## Glycine max A0A0R0H289 Serine hydroxymethyltransferase

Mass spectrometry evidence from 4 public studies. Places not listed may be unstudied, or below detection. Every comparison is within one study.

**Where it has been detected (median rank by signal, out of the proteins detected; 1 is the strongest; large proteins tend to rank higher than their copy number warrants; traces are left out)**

seed: #230 of 3500 (1 study)
alternative protein food: #880 of 4300 (1 study)
leaf: #930 of 4500 (2 studies, 570 to 1300)